**jar, Myosin heavy chain 95F, Drosophila melanogaster**

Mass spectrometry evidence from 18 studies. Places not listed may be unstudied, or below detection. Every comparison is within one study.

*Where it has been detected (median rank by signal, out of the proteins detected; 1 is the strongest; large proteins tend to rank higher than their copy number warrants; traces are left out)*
  head | rank 560 of 4600 (4 studies, 210 to 940)
  preblastoderm embryo extract | rank 510 of 2500 (1 study)
  S2R+ cells | rank 740 of 4200 (1 study)
  testis | rank 900 of 5700 (1 study)
  midgut | rank 500 of 1400 (3 studies, 220 to 960)
  prepupa | rank 1200 of 6900 (1 study)
  larva | rank 1200 of 5100 (2 studies, 1100 to 1200)
  whole body | rank 1000 of 3100 (3 studies, 690 to 1300)
  male accessory gland | rank 870 of 1600 (1 study)
  female reproductive tract | rank 1100 of 1700 (1 study)

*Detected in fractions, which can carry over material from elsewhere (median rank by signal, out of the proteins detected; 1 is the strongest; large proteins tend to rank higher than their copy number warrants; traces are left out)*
  Kc167 cells, nucleus | rank 540 of 3600 (1 study)

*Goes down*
  Virilizer knockdown vs lacZ control knockdown, in Drosophila S2R+ cells: 1.7-fold (n=4)

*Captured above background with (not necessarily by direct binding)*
  cytosolic V5-TurboID vs lacZ without TurboID, in NeutrAvidin pull-downs of biotinylated proteins from fat body of Drosophila melanogaster larvae 0 h after wing imaginal disc ablation: 4.8-fold (n=3)
  Golgi Mgat2-TurboID vs lacZ without TurboID, in NeutrAvidin pull-downs of biotinylated proteins from fat body of non-ablated Drosophila melanogaster larvae, sampled at the 6 h time point: quantified only in Golgi Mgat2-TurboID (n=3)
  Myc::Ecd del34 pull-down vs mock, in anti-Myc immunoprecipitates from Drosophila melanogaster S2 cells: 8.8-fold (n=4)
  SmD3::HA pull-down vs no-tag control, in anti-HA pull-downs from wing imaginal discs of third-instar Drosophila melanogaster larvae: 6.5-fold (n=4)